## Gallus gallus Uncharacterized protein (GLT8D1)

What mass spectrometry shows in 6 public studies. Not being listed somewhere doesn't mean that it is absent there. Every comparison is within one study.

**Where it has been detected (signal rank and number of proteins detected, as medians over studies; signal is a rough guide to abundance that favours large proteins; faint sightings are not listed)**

  embryonic fibroblasts [#1000 of 2300 (1 study)]
  chondrogenic micromass culture [#1900 of 5900 (1 study)]
  midbrain [#2100 of 5800 (1 study)]
  bursa of Fabricius (Gallus gallus with Reticuloendotheliosis virus) [#2100 of 5600 (1 study)]
  DT40 cells [#3600 of 6100 (1 study)]

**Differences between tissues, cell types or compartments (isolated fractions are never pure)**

  Gallus gallus embryo cells; migrasomes (collagen) vs cell body: 3.8× higher (n=3)